Escherichia coli gabT 4-aminobutyrate aminotransferase GabT

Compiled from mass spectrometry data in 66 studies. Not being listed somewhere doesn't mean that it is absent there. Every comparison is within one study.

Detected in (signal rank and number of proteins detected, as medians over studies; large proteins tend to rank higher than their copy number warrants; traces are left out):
  biofilm [rank 180 of 2100 (2 studies, 80 to 280)]
  cultured cells (Escherichia coli with Escherichia phage hildybeyeler) [rank 260 of 2400 (1 study)]
  adhered cells [rank 180 of 1000 (1 study)]
  cultured cells (Escherichia coli with Piromyces finnis) [rank 320 of 1600 (1 study)]
  cultured cells [rank 490 of 1700 (56 studies, middle half 260 to 820)]
  cultured cells (Escherichia coli with Escherichia virus T7) [rank 1000 of 2700 (1 study)]

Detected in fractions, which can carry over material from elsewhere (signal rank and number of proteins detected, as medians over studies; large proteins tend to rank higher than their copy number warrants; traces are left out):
  cultured cells, soluble high molecular weight fraction [rank 120 of 1800 (1 study)]
  cultured cells, soluble fraction [rank 300 of 2100 (1 study)]
  culture medium (Escherichia phage lambda with Escherichia coli) [rank 340 of 1500 (1 study)]

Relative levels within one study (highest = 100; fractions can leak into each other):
  fractions of cultured cells: Tris-soluble fraction 100, Tris/Triton X-100-soluble fraction 4

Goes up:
  Escherichia coli BW25113 cultures carrying the pMW118 vector; ssrA deletion vs wild type, both with pMW118 vector: 2-fold (n=3)
  Escherichia coli BW25113 total proteome; combined ettA, uup, yheS and ybiT deletion vs wild type: 1.6-fold (n=2)
  uropathogenic Escherichia coli CFT073 cells grown in MOPS glucose minimal medium; aerobic vs anaerobic growth, wild type: 1.9-fold (n=3)
  Escherichia coli K-12 MG1655 cells grown in MOPS glucose minimal medium; aerobic vs anaerobic growth, wild type: 2.3-fold (n=3)
  Escherichia coli K-12 MG1655 cells grown in Gutnick minimal medium and nitrogen-starved for 24 h; hfq deletion vs wild type: 1.3-fold (n=3)
  Escherichia coli BW25113 cells grown in M9 minimal medium; argR deletion vs wild type, both in glucose plus casamino acids: 1.9-fold (n=3)
  Escherichia coli BW25113 cells grown in Mueller Hinton broth, stationary phase; tolC ybjP double deletion vs wild type, stationary phase: 1.7-fold (n=3)
  soluble fraction of E. coli delta metC cells grown in minimal medium to stationary phase; Resc4 expression vs natural metC expression: 1.9-fold (n=3)

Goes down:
  biofilms of Escherichia coli variant TMN_2 derived from strain Ec723; TMN vs water control: 1.8-fold (n=4)
  Escherichia coli MG1655 cells grown in LB; dnaKJ and lon deletion vs wild type: 2.1-fold (n=2)
  Escherichia coli W3110 Δrha cells carrying a rhamnose-inducible expression vector, grown in LB; periplasmic hGH production (DsbA signal peptide) vs empty vector: 1.7-fold (n=3)
  Escherichia coli W3110 Δrha cells carrying a rhamnose-inducible expression vector, grown in LB; periplasmic hGH production (Hbp signal peptide) vs empty vector: 2.5-fold (n=3)
  Escherichia coli W3110 Δrha cells carrying a rhamnose-inducible expression vector, grown in LB; periplasmic hGH production (OmpA signal peptide) vs empty vector: 2-fold (n=3)
  Escherichia coli K-12 cells growing in LB; 90 min outgrowth vs stationary phase (0 min): 4.5-fold (n=2)
  extraintestinal pathogenic Escherichia coli strain UTI89 grown in LB to mid-log phase; miaA deletion vs wild type: quantified only in wild type (n=3)
  Escherichia coli ATCC 25922 grown to early stationary phase in Mueller-Hinton broth; nitroxoline-resistant mutant M1 vs wild type: 1.8-fold (n=4)
  Escherichia coli ATCC 25922 grown to early stationary phase in Mueller-Hinton broth; nitroxoline-resistant mutant M10 vs wild type: quantified only in wild type (n=4)
  Escherichia coli K-12 MG1655 cultures; lon E240K suppressor vs rnpA49 parent, both at 30 C: 1.7-fold (n=2)
  Escherichia coli K-12 MG1655 cultures; lon E240K suppressor vs rnpA49 parent, both at 40 C: 2.6-fold (n=2)
  Escherichia coli K-12 MG1655 cultures; 5x rnpA49 amplification vs rnpA49 parent, both at 30 C: 1.4-fold (n=2)
  Escherichia coli K-12 MG1655 cultures; 5x rnpA49 amplification vs rnpA49 parent, both at 40 C: 2.6-fold (n=2)
  Escherichia coli BW25113 cells grown anaerobically in LB with nitrate; tusA deletion vs wild type: 1.8-fold (n=3)
  engineered formatotrophic Escherichia coli K4 strains; evolved K4Me1 vs K4e parental strain: 1.6-fold (n=3)
  Escherichia coli BW25113 cells grown in M9 minimal medium; glucose plus casamino acids vs glucose only, wild type: 2.1-fold (n=3)
  Escherichia coli cells grown in M9 minimal medium; glucose plus casamino acids vs glucose only, strain LY177: 1.6-fold (n=3)

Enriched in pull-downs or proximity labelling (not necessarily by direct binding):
  soluble lysate of Escherichia coli on Ni-NTA columns; Resc4 pull-down vs column without bait: quantified only in Resc4 bait (n=2)

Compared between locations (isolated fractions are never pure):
  Escherichia coli K-12 MG1655 cells grown in LB to early stationary phase; Tris/Triton X-100-soluble fraction vs Tris-soluble fraction: 17-fold lower (n=3)